Rps20l3 Small ribosomal subunit protein uS10, Rattus norvegicus

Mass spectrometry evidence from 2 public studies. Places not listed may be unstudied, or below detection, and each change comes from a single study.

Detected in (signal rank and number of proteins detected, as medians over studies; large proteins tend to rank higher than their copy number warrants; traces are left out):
* INS-1E cells [rank 59 of 10000 (1 study)]
* bone marrow mesenchymal stromal cells [rank 1200 of 7300 (1 study)]

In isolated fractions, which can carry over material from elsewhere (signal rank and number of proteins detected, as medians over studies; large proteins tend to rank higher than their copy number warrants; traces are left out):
* INS-1E cells, membranes [rank 32 of 9300 (1 study)]
* INS-1E cells, nucleus [rank 54 of 9300 (1 study)]
* INS-1E cells, cytoplasm [rank 120 of 6800 (1 study)]

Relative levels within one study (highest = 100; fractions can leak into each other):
* fractions of INS-1E cells: nucleus 100, membranes 64, whole 47, cytoplasm 43

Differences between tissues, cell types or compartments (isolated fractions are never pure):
* cytoplasm vs total lysate — Rattus norvegicus INS-1E cells — 1.6x lower (n=3)
* nucleus vs total lysate — Rattus norvegicus INS-1E cells — 1.9x higher (n=3)